# Protein content of human iPSC-derived midbrain organoids from an isogenic control line at day 100 [1-482 of 6270]

Whole midbrain organoids were grown from human induced pluripotent stem cells for 100 days and then lysed for quantitative proteomics. The cell line is the gene-corrected isogenic counterpart of a line carrying a triplication of SNCA, the gene encoding alpha-synuclein, which causes familial Parkinson's disease. Midbrain organoids are 3D cultures meant to model the developing ventral midbrain, including dopaminergic neurons.

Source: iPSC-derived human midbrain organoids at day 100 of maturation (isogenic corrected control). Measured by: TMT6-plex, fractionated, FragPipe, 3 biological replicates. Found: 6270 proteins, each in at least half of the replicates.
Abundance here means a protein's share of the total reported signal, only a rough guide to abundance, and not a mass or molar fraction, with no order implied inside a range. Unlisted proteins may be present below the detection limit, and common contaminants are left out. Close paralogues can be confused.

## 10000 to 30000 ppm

| gene | name |
| --- | --- |
| VIM | Vimentin |

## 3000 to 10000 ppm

| symbol | protein |
| --- | --- |
| AHNAK | Neuroblast differentiation-associated protein AHNAK |
| COL12A1 | Collagen alpha-1(XII) chain |
| COL1A1 | Collagen alpha-1(I) chain |
| COL1A2 | Collagen alpha-2(I) chain |
| COL6A1 | Collagen alpha-1(VI) chain |
| COL6A3 | Collagen alpha-3(VI) chain |
| DPYSL5 | Dihydropyrimidinase-related protein 5 |
| DYNC1H1 | Cytoplasmic dynein 1 heavy chain 1 |
| FBN1 | Fibrillin-1 |
| GAPDH | Glyceraldehyde-3-phosphate dehydrogenase |
| H2AC4 | Histone H2A type 1-B/E |
| H2BC12 | Histone H2B type 1-K |
| H3-7 | Histone H3-7 |
| H4C1 | Histone H4 |
| HSP90B1 | Endoplasmin |
| HSPA5 | Endoplasmic reticulum chaperone BiP |
| HSPG2 | Basement membrane-specific heparan sulfate proteoglycan core protein |
| LAMA1 | Laminin subunit alpha-1 |
| LAMB1 | Laminin subunit beta-1 |
| LAMC1 | Laminin subunit gamma-1 |
| LMNA | Prelamin-A/C |
| MAP1B | Microtubule-associated protein 1B |
| MYH9 | Myosin-9 |
| NEFL | Neurofilament light polypeptide |
| NEFM | Neurofilament medium polypeptide |
| PLEC | Plectin |
| PRPH | Peripherin |
| SPTAN1 | Spectrin alpha chain, non-erythrocytic 1 |
| SPTBN1 | Spectrin beta chain, non-erythrocytic 1 |
| TUBA1C | Tubulin alpha-1C chain |
| TUBA3C | Tubulin alpha-3C chain |
| TUBB3 | Tubulin beta-3 chain |

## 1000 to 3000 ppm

| symbol | name |
| --- | --- |
| AARS1 | Alanine--tRNA ligase, cytoplasmic |
| ACTN4 | Alpha-actinin-4 |
| AKAP12 | A-kinase anchor protein 12 |
| ALDOA | Fructose-bisphosphate aldolase A |
| ANK2 | Ankyrin-2 |
| ANXA2 | Annexin A2 |
| ANXA5 | Annexin A5 |
| ANXA6 | Annexin A6 |
| ATP1A1 | Sodium/potassium-transporting ATPase subunit alpha-1 |
| ATP5F1A | ATP synthase F(1) complex subunit alpha, mitochondrial |
| ATP5F1B | ATP synthase F(1) complex subunit beta, mitochondrial |
| CALR | Calreticulin |
| CANX | Calnexin |
| CAP1 | Adenylyl cyclase-associated protein 1 |
| CCT4 | T-complex protein 1 subunit delta |
| CCT5 | T-complex protein 1 subunit epsilon |
| CCT8 | T-complex protein 1 subunit theta |
| CFL1 | Cofilin-1 |
| CKAP4 | Cytoskeleton-associated protein 4 |
| CLTC | Clathrin heavy chain 1 |
| CLU | Clusterin |
| CNP | 2',3'-cyclic-nucleotide 3'-phosphodiesterase |
| COL14A1 | Collagen alpha-1(XIV) chain |
| COL18A1 | Collagen alpha-1(XVIII) chain |
| COL3A1 | Collagen alpha-1(III) chain |
| COL6A2 | Collagen alpha-2(VI) chain |
| CRABP1 | Cellular retinoic acid-binding protein 1 |
| CRMP1 | Dihydropyrimidinase-related protein 1 |
| DCN | Decorin |
| DPYSL2 | Dihydropyrimidinase-related protein 2 |
| DPYSL3 | Dihydropyrimidinase-related protein 3 |
| DST | Dystonin |
| EEA1 | Early endosome antigen 1 |
| EEF1A1 | Elongation factor 1-alpha 1 |
| EEF2 | Elongation factor 2 |
| EIF3A | Eukaryotic translation initiation factor 3 subunit A |
| ENO1 | Alpha-enolase |
| EPB41L2 | Band 4.1-like protein 2 |
| FASN | Fatty acid synthase |
| FBN2 | Fibrillin-2 |
| FLNA | Filamin-A |
| FLNB | Filamin-B |
| FLNC | Filamin-C |
| FN1 | Fibronectin |
| FSCN1 | Fascin |
| GARS1 | Glycine--tRNA ligase |
| GATM | Glycine amidinotransferase, mitochondrial |
| GPI | Glucose-6-phosphate isomerase |
| GSN | Gelsolin |
| H1-4 | Histone H1.4 |
| H1-5 | Histone H1.5 |
| HADHA | Trifunctional enzyme subunit alpha, mitochondrial |
| HK1 | Hexokinase-1 |
| HMGB1 | High mobility group protein B1 |
| HMGN2 | Non-histone chromosomal protein HMG-17 |
| HNRNPA2B1 | Heterogeneous nuclear ribonucleoproteins A2/B1 |
| HNRNPC | Heterogeneous nuclear ribonucleoproteins C1/C2 |
| HNRNPM | Heterogeneous nuclear ribonucleoprotein M |
| HNRNPU | Heterogeneous nuclear ribonucleoprotein U |
| HSP90AA1 | Heat shock protein HSP 90-alpha |
| HSPA8 | Heat shock cognate 71 kDa protein |
| HSPA9 | Stress-70 protein, mitochondrial |
| HSPD1 | 60 kDa heat shock protein, mitochondrial |
| HTRA1 | Serine protease HTRA1 |
| IMMT | MICOS complex subunit MIC60 |
| INA | Alpha-internexin |
| KTN1 | Kinectin |
| LAMA2 | Laminin subunit alpha-2 |
| LAMA4 | Laminin subunit alpha-4 |
| LDHA | L-lactate dehydrogenase A chain |
| LMNB1 | Lamin-B1 |
| LRP1 | Prolow-density lipoprotein receptor-related protein 1 |
| LRPPRC | Leucine-rich PPR motif-containing protein, mitochondrial |
| MAP1A | Microtubule-associated protein 1A |
| MAP4 | Microtubule-associated protein 4 |
| MAPT | Microtubule-associated protein tau |
| MATR3 | Matrin-3 |
| MDH1 | Malate dehydrogenase, cytoplasmic |
| MSN | Moesin |
| MYH10 | Myosin-10 |
| MYH3 | Myosin-3 |
| NCL | Nucleolin |
| NEFH | Neurofilament heavy polypeptide |
| NES | Nestin |
| NID1 | Nidogen-1 |
| NPM1 | Nucleophosmin |
| NUMA1 | Nuclear mitotic apparatus protein 1 |
| P4HB | Protein disulfide-isomerase |
| PARP1 | Poly [ADP-ribose] polymerase 1 |
| PDIA3 | Protein disulfide-isomerase A3 |
| PDIA4 | Protein disulfide-isomerase A4 |
| PGK1 | Phosphoglycerate kinase 1 |
| PKM | Pyruvate kinase PKM |
| POSTN | Periostin |
| PRDX2 | Peroxiredoxin-2 |
| PRKDC | DNA-dependent protein kinase catalytic subunit |
| PRX | Periaxin |
| PYGB | Glycogen phosphorylase, brain form |
| RBMX | RNA-binding motif protein, X chromosome |
| RPS16 | Small ribosomal subunit protein uS9 |
| RRBP1 | Ribosome-binding protein 1 |
| SERPINH1 | Serpin H1 |
| STIP1 | Stress-induced-phosphoprotein 1 |
| TALDO1 | Transaldolase |
| TKT | Transketolase |
| TLN1 | Talin-1 |
| TNC | Tenascin |
| TPM2 | Tropomyosin beta chain |
| TPM4 | Tropomyosin alpha-4 chain |
| TPR | Nucleoprotein TPR |
| TUBB2B | Tubulin beta-2B chain |
| UBA1 | Ubiquitin-like modifier-activating enzyme 1 |
| UTRN | Utrophin |
| VCAN | Versican core protein |
| VCL | Vinculin |
| VCP | Transitional endoplasmic reticulum ATPase |
| XRCC6 | X-ray repair cross-complementing protein 6 |
| YWHAE | 14-3-3 protein epsilon |
| YWHAH | 14-3-3 protein eta |

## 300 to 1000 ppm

| gene | name |
| --- | --- |
| ACADVL | Very long-chain specific acyl-CoA dehydrogenase, mitochondrial |
| ACAN | Aggrecan core protein |
| ACLY | ATP-citrate synthase |
| ACO2 | Aconitate hydratase, mitochondrial |
| ACTA1 | Actin, alpha skeletal muscle |
| ACTN1 | Alpha-actinin-1 |
| ACTR1A | Alpha-centractin |
| ADAR | Double-stranded RNA-specific adenosine deaminase |
| ADH5 | Alcohol dehydrogenase class-3 |
| AEBP1 | Adipocyte enhancer-binding protein 1 |
| AGRN | Agrin |
| AHCY | Adenosylhomocysteinase |
| AHNAK2 | Protein AHNAK2 |
| ALDOC | Fructose-bisphosphate aldolase C |
| ANXA1 | Annexin A1 |
| AP2A1 | AP-2 complex subunit alpha-1 |
| AP2B1 | AP-2 complex subunit beta |
| APOE | Apolipoprotein E |
| ARCN1 | Coatomer subunit delta |
| ARHGDIA | Rho GDP-dissociation inhibitor 1 |
| ARPC2 | Actin-related protein 2/3 complex subunit 2 |
| ATIC | Bifunctional purine biosynthesis protein ATIC |
| ATP1A3 | Sodium/potassium-transporting ATPase subunit alpha-3 |
| ATP1B1 | Sodium/potassium-transporting ATPase subunit beta-1 |
| ATP2A2 | Sarcoplasmic/endoplasmic reticulum calcium ATPase 2 |
| ATP2B4 | Plasma membrane calcium-transporting ATPase 4 |
| ATP5F1C | ATP synthase F(1) complex subunit gamma, mitochondrial |
| ATP5PO | ATP synthase peripheral stalk subunit OSCP, mitochondrial |
| ATP6V1A | V-type proton ATPase catalytic subunit A |
| BASP1 | Brain acid soluble protein 1 |
| BCAP31 | B-cell receptor-associated protein 31 |
| BMP1 | Bone morphogenetic protein 1 |
| C4A | Complement C4-A |
| CAD | Multifunctional protein CAD |
| CALD1 | Caldesmon |
| CAMK2D | Calcium/calmodulin-dependent protein kinase type II subunit delta |
| CAND1 | Cullin-associated NEDD8-dissociated protein 1 |
| CAPZB | F-actin-capping protein subunit beta |
| CCT2 | T-complex protein 1 subunit beta |
| CCT3 | T-complex protein 1 subunit gamma |
| CCT6A | T-complex protein 1 subunit zeta |
| CCT7 | T-complex protein 1 subunit eta |
| CD9 | CD9 antigen |
| CDC42BPB | Serine/threonine-protein kinase MRCK beta |
| CHCHD3 | MICOS complex subunit MIC19 |
| CKAP5 | Cytoskeleton-associated protein 5 |
| CLIP2 | CAP-Gly domain-containing linker protein 2 |
| CMAS | N-acylneuraminate cytidylyltransferase |
| CNTN1 | Contactin-1 |
| COL11A1 | Collagen alpha-1(XI) chain |
| COL2A1 | Collagen alpha-1(II) chain |
| COPA | Coatomer subunit alpha |
| COPB1 | Coatomer subunit beta |
| COPB2 | Coatomer subunit beta' |
| COPG1 | Coatomer subunit gamma-1 |
| CORO1C | Coronin-1C |
| COTL1 | Coactosin-like protein |
| CPNE3 | Copine-3 |
| CPT2 | Carnitine O-palmitoyltransferase 2, mitochondrial |
| CS | Citrate synthase, mitochondrial |
| CSDE1 | Cold shock domain-containing protein E1 |
| CSE1L | Exportin-2 |
| CSPG4 | Chondroitin sulfate proteoglycan 4 |
| CTNNA1 | Catenin alpha-1 |
| CTTN | Src substrate cortactin |
| DARS1 | Aspartate--tRNA ligase, cytoplasmic |
| DBN1 | Drebrin |
| DCTN1 | Dynactin subunit 1 |
| DCX | Neuronal migration protein doublecortin |
| DDB1 | DNA damage-binding protein 1 |
| DDX1 | ATP-dependent RNA helicase DDX1 |
| DDX17 | Probable ATP-dependent RNA helicase DDX17 |
| DDX39B | Spliceosome RNA helicase DDX39B |
| DES | Desmin |
| DHX9 | ATP-dependent RNA helicase A |
| DLD | Dihydrolipoyl dehydrogenase, mitochondrial |
| DLST | Dihydrolipoyllysine-residue succinyltransferase component of 2-oxoglutarate dehydrogenase complex, mitochondrial |
| DMD | Dystrophin |
| DNM1L | Dynamin-1-like protein |
| DNM2 | Dynamin-2 |
| DPYSL4 | Dihydropyrimidinase-related protein 4 |
| DYNC1LI1 | Cytoplasmic dynein 1 light intermediate chain 1 |
| ECHS1 | Enoyl-CoA hydratase, mitochondrial |
| EDIL3 | EGF-like repeat and discoidin I-like domain-containing protein 3 |
| EEF1D | Elongation factor 1-delta |
| EEF1G | Elongation factor 1-gamma |
| EFTUD2 | 116 kDa U5 small nuclear ribonucleoprotein component |
| EIF3C | Eukaryotic translation initiation factor 3 subunit C |
| EIF4A1 | Eukaryotic initiation factor 4A-I |
| EIF4G1 | Eukaryotic translation initiation factor 4 gamma 1 |
| EIF5A | Eukaryotic translation initiation factor 5A-1 |
| EMILIN1 | EMILIN-1 |
| EML4 | Echinoderm microtubule-associated protein-like 4 |
| ENO2 | Gamma-enolase |
| EPB41L3 | Band 4.1-like protein 3 |
| EPHX1 | Epoxide hydrolase 1 |
| EPRS1 | Bifunctional glutamate/proline--tRNA ligase |
| EZR | Ezrin |
| FARSB | Phenylalanine--tRNA ligase beta subunit |
| FBLN2 | Fibulin-2 |
| FH | Fumarate hydratase, mitochondrial |
| FKBP10 | Peptidyl-prolyl cis-trans isomerase FKBP10 |
| FKBP4 | Peptidyl-prolyl cis-trans isomerase FKBP4 |
| GANAB | Neutral alpha-glucosidase AB |
| GAP43 | Neuromodulin |
| GART | Trifunctional purine biosynthetic protein adenosine-3 |
| GCN1 | Stalled ribosome sensor GCN1 |
| GDI1 | Rab GDP dissociation inhibitor alpha |
| GDI2 | Rab GDP dissociation inhibitor beta |
| GFAP | Glial fibrillary acidic protein |
| GLG1 | Golgi apparatus protein 1 |
| GLUD1 | Glutamate dehydrogenase 1, mitochondrial |
| GNAI2 | Guanine nucleotide-binding protein G(i) subunit alpha-2 |
| GNAO1 | Guanine nucleotide-binding protein G(o) subunit alpha |
| GNS | N-acetylglucosamine-6-sulfatase |
| GOT2 | Aspartate aminotransferase, mitochondrial |
| GPRIN1 | G protein-regulated inducer of neurite outgrowth 1 |
| H1-10 | Histone H1.10 |
| H1-2 | Histone H1.2 |
| H1-3 | Histone H1.3 |
| H3C1 | Histone H3.1 |
| HADH | Hydroxyacyl-coenzyme A dehydrogenase, mitochondrial |
| HADHB | Trifunctional enzyme subunit beta, mitochondrial |
| HDLBP | Vigilin |
| HIBCH | 3-hydroxyisobutyryl-CoA hydrolase, mitochondrial |
| HMGN1 | Non-histone chromosomal protein HMG-14 |
| HNRNPA1 | Heterogeneous nuclear ribonucleoprotein A1 |
| HNRNPA3 | Heterogeneous nuclear ribonucleoprotein A3 |
| HNRNPD | Heterogeneous nuclear ribonucleoprotein D0 |
| HNRNPH1 | Heterogeneous nuclear ribonucleoprotein H |
| HNRNPK | Heterogeneous nuclear ribonucleoprotein K |
| HNRNPL | Heterogeneous nuclear ribonucleoprotein L |
| HNRNPR | Heterogeneous nuclear ribonucleoprotein R |
| HNRNPUL2 | Heterogeneous nuclear ribonucleoprotein U-like protein 2 |
| HP1BP3 | Heterochromatin protein 1-binding protein 3 |
| HSD17B12 | Very-long-chain 3-oxoacyl-CoA reductase |
| HSD17B4 | Peroxisomal multifunctional enzyme type 2 |
| HSP90AB1 | Heat shock protein HSP 90-beta |
| HSPA1A | Heat shock 70 kDa protein 1A |
| HSPA4 | Heat shock 70 kDa protein 4 |
| HSPA4L | Heat shock 70 kDa protein 4L |
| HUWE1 | E3 ubiquitin-protein ligase HUWE1 |
| HYOU1 | Hypoxia up-regulated protein 1 |
| IARS1 | Isoleucine--tRNA ligase, cytoplasmic |
| IDH1 | Isocitrate dehydrogenase [NADP] cytoplasmic |
| IDH2 | Isocitrate dehydrogenase [NADP], mitochondrial |
| IGF2BP1 | Insulin-like growth factor 2 mRNA-binding protein 1 |
| IGF2BP3 | Insulin-like growth factor 2 mRNA-binding protein 3 |
| IGF2R | Cation-independent mannose-6-phosphate receptor |
| ILF3 | Interleukin enhancer-binding factor 3 |
| IMPDH2 | Inosine-5'-monophosphate dehydrogenase 2 |
| IQGAP1 | Ras GTPase-activating-like protein IQGAP1 |
| ITGB1 | Integrin beta-1 |
| ITPR3 | Inositol 1,4,5-trisphosphate-gated calcium channel ITPR3 |
| KIF5B | Kinesin-1 heavy chain |
| KLC1 | Kinesin light chain 1 |
| KPNB1 | Importin subunit beta-1 |
| L1CAM | Neural cell adhesion molecule L1 |
| LAMA5 | Laminin subunit alpha-5 |
| LAMB2 | Laminin subunit beta-2 |
| LARS1 | Leucine--tRNA ligase, cytoplasmic |
| LDHB | L-lactate dehydrogenase B chain |
| LMAN1 | Protein ERGIC-53 |
| LMNB2 | Lamin-B2 |
| LONP1 | Lon protease homolog, mitochondrial |
| LUM | Lumican |
| MACF1 | Microtubule-actin cross-linking factor 1, isoforms 1/2/3/4/5 |
| MACROH2A1 | Core histone macro-H2A.1 |
| MAP2 | Microtubule-associated protein 2 |
| MAP6 | Microtubule-associated protein 6 |
| MARCKS | Myristoylated alanine-rich C-kinase substrate |
| MDH2 | Malate dehydrogenase, mitochondrial |
| MPZ | Myelin protein P0 |
| MTHFD1 | C-1-tetrahydrofolate synthase, cytoplasmic |
| MXRA5 | Matrix-remodeling-associated protein 5 |
| MYH8 | Myosin-8 |
| MYO18A | Unconventional myosin-XVIIIa |
| MYO5A | Unconventional myosin-Va |
| MYOF | Myoferlin |
| NASP | Nuclear autoantigenic sperm protein |
| NCAM1 | Neural cell adhesion molecule 1 |
| NEB | Nebulin |
| NID2 | Nidogen-2 |
| NIPSNAP1 | Protein NipSnap homolog 1 |
| NME1 | Nucleoside diphosphate kinase A |
| NNT | NAD(P) transhydrogenase, mitochondrial |
| NOLC1 | Nucleolar and coiled-body phosphoprotein 1 |
| NONO | Non-POU domain-containing octamer-binding protein |
| NOP56 | Nucleolar protein 56 |
| NPEPPS | Puromycin-sensitive aminopeptidase |
| NSF | Vesicle-fusing ATPase |
| NUCKS1 | Nuclear ubiquitous casein and cyclin-dependent kinase substrate 1 |
| NUP93 | Nuclear pore complex protein Nup93 |
| OLA1 | Obg-like ATPase 1 |
| P4HA1 | Prolyl 4-hydroxylase subunit alpha-1 |
| PABPC1 | Polyadenylate-binding protein 1 |
| PAFAH1B1 | Platelet-activating factor acetylhydrolase IB subunit beta |
| PDCD6IP | Programmed cell death 6-interacting protein |
| PDIA6 | Protein disulfide-isomerase A6 |
| PFKM | ATP-dependent 6-phosphofructokinase, muscle type |
| PFKP | ATP-dependent 6-phosphofructokinase, platelet type |
| PGAM1 | Phosphoglycerate mutase 1 |
| PGD | 6-phosphogluconate dehydrogenase, decarboxylating |
| PGM1 | Phosphoglucomutase-1 |
| PHB2 | Prohibitin-2 |
| PHGDH | D-3-phosphoglycerate dehydrogenase |
| PLOD1 | Procollagen-lysine,2-oxoglutarate 5-dioxygenase 1 |
| PLS3 | Plastin-3 |
| PPIB | Peptidyl-prolyl cis-trans isomerase B |
| PPP2CB | Serine/threonine-protein phosphatase 2A catalytic subunit beta isoform |
| PRKACA | cAMP-dependent protein kinase catalytic subunit alpha |
| PRKAR1A | cAMP-dependent protein kinase type I-alpha regulatory subunit |
| PRKCSH | Glucosidase 2 subunit beta |
| PRPF8 | Pre-mRNA-processing-splicing factor 8 |
| PRXL2A | Peroxiredoxin-like 2A |
| PSAT1 | Phosphoserine aminotransferase |
| PSIP1 | PC4 and SFRS1-interacting protein |
| PSMA1 | Proteasome subunit alpha type-1 |
| PSMA3 | Proteasome subunit alpha type-3 |
| PSMA6 | Proteasome subunit alpha type-6 |
| PSMA7 | Proteasome subunit alpha type-7 |
| PSMC1 | 26S proteasome regulatory subunit 4 |
| PSMC2 | 26S proteasome regulatory subunit 7 |
| PSMC3 | 26S proteasome regulatory subunit 6A |
| PSMD1 | 26S proteasome non-ATPase regulatory subunit 1 |
| PSMD11 | 26S proteasome non-ATPase regulatory subunit 11 |
| PSMD2 | 26S proteasome non-ATPase regulatory subunit 2 |
| PSMD3 | 26S proteasome non-ATPase regulatory subunit 3 |
| PTBP1 | Polypyrimidine tract-binding protein 1 |
| PTN | Pleiotrophin |
| RAB1A | Ras-related protein Rab-1A |
| RAB3C | Ras-related protein Rab-3C |
| RAB7A | Ras-related protein Rab-7a |
| RAC1 | Ras-related C3 botulinum toxin substrate 1 |
| RACK1 | Small ribosomal subunit protein RACK1 |
| RAD50 | DNA repair protein RAD50 |
| RALY | RNA-binding protein Raly |
| RANBP2 | E3 SUMO-protein ligase RanBP2 |
| RAP1A | Ras-related protein Rap-1A |
| RARS1 | Arginine--tRNA ligase, cytoplasmic |
| RDX | Radixin |
| RHOA | Transforming protein RhoA |
| RPL10A | Large ribosomal subunit protein uL1 |
| RPL12 | Large ribosomal subunit protein uL11 |
| RPL13A | Large ribosomal subunit protein uL13 |
| RPL23A | Large ribosomal subunit protein uL23 |
| RPL24 | Large ribosomal subunit protein eL24 |
| RPL27 | Large ribosomal subunit protein eL27 |
| RPL3 | Large ribosomal subunit protein uL3 |
| RPL35 | Large ribosomal subunit protein uL29 |
| RPL35A | Large ribosomal subunit protein eL33 |
| RPL38 | Large ribosomal subunit protein eL38 |
| RPL4 | Large ribosomal subunit protein uL4 |
| RPL7 | Large ribosomal subunit protein uL30 |
| RPLP0 | Large ribosomal subunit protein uL10 |
| RPN1 | Dolichyl-diphosphooligosaccharide--protein glycosyltransferase subunit 1 |
| RPS11 | Small ribosomal subunit protein uS17 |
| RPS15A | Small ribosomal subunit protein uS8 |
| RPS18 | Small ribosomal subunit protein uS13 |
| RPS19 | Small ribosomal subunit protein eS19 |
| RPS2 | Small ribosomal subunit protein uS5 |
| RPS27A | Ubiquitin-ribosomal protein eS31 fusion protein |
| RPS3 | Small ribosomal subunit protein uS3 |
| RPS3A | Small ribosomal subunit protein eS1 |
| RPS4X | Small ribosomal subunit protein eS4, X isoform |
| RPS7 | Small ribosomal subunit protein eS7 |
| RTCB | RNA-splicing ligase RtcB homolog |
| RTN4 | Reticulon-4 |
| RUFY3 | Protein RUFY3 |
| SARS1 | Serine--tRNA ligase, cytoplasmic |
| SCRN1 | Secernin-1 |
| SEC31A | Protein transport protein Sec31A |
| SEMA3B | Semaphorin-3B |
| SEPTIN11 | Septin-11 |
| SEPTIN2 | Septin-2 |
| SEPTIN7 | Septin-7 |
| SEPTIN9 | Septin-9 |
| SERPINE2 | Glia-derived nexin |
| SF3B1 | Splicing factor 3B subunit 1 |
| SF3B2 | Splicing factor 3B subunit 2 |
| SFPQ | Splicing factor, proline- and glutamine-rich |
| SH3GL1 | Endophilin-A2 |
| SHMT2 | Serine hydroxymethyltransferase, mitochondrial |
| SLC25A3 | Solute carrier family 25 member 3 |
| SLC25A4 | ADP/ATP translocase 1 |
| SLC25A5 | ADP/ATP translocase 2 |
| SLK | STE20-like serine/threonine-protein kinase |
| SMARCC2 | SWI/SNF complex subunit SMARCC2 |
| SMC1A | Structural maintenance of chromosomes protein 1A |
| SMC3 | Structural maintenance of chromosomes protein 3 |
| SNCG | Gamma-synuclein |
| SND1 | Staphylococcal nuclease domain-containing protein 1 |
| SNRNP200 | U5 small nuclear ribonucleoprotein 200 kDa helicase |
| SRP68 | Signal recognition particle subunit SRP68 |
| SRPX | Sushi repeat-containing protein SRPX |
| SSB | Lupus La protein |
| SSRP1 | FACT complex subunit SSRP1 |
| STMN1 | Stathmin |
| STXBP1 | Syntaxin-binding protein 1 |
| SUPT16H | FACT complex subunit SPT16 |
| SYNM | Synemin |
| TLN2 | Talin-2 |
| TMED10 | Transmembrane emp24 domain-containing protein 10 |
| TMED2 | Transmembrane emp24 domain-containing protein 2 |
| TNFAIP6 | Tumor necrosis factor-inducible gene 6 protein |
| TOMM70 | Mitochondrial import receptor subunit TOM70 |
| TOP1 | DNA topoisomerase 1 |
| TOP2B | DNA topoisomerase 2-beta |
| TPI1 | Triosephosphate isomerase |
| TPP2 | Tripeptidyl-peptidase 2 |
| TRAP1 | Heat shock protein 75 kDa, mitochondrial |
| TRIM28 | Transcription intermediary factor 1-beta |
| TUBAL3 | Tubulin alpha chain-like 3 |
| TUFM | Elongation factor Tu, mitochondrial |
| UBR4 | E3 ubiquitin-protein ligase UBR4 |
| UGGT1 | UDP-glucose:glycoprotein glucosyltransferase 1 |
| UGP2 | UTP--glucose-1-phosphate uridylyltransferase |
| UQCRC2 | Cytochrome b-c1 complex subunit 2, mitochondrial |
| VARS1 | Valine--tRNA ligase |
| VAT1L | Synaptic vesicle membrane protein VAT-1 homolog-like |
| VDAC1 | Non-selective voltage-gated ion channel VDAC1 |
| VDAC2 | Non-selective voltage-gated ion channel VDAC2 |
| VPS35 | Vacuolar protein sorting-associated protein 35 |
| WARS1 | Tryptophan--tRNA ligase, cytoplasmic |
| WDR1 | WD repeat-containing protein 1 |
| XRCC5 | X-ray repair cross-complementing protein 5 |
| YARS1 | Tyrosine--tRNA ligase, cytoplasmic |
| YWHAG | 14-3-3 protein gamma |
| YWHAQ | 14-3-3 protein theta |
| YWHAZ | 14-3-3 protein zeta/delta |

Intermediate filaments lead the list, including vimentin from progenitor and glial-like cells and peripherin and neurofilament medium and light chains from neurons, together with neuronal microtubule proteins such as MAP1B, DPYSL5 and beta-III tubulin. Basement-membrane and matrix proteins are also prominent: laminin alpha-1, beta-1 and gamma-1, perlecan, fibrillin-1, fibronectin, periostin and collagens I, VI, XII and XIV. The fibrillar collagens point to fibroblast-like mesenchymal cells in the organoids alongside neural cells. The three replicates are pools of organoids grown from the same cell line, so they do not represent different individuals.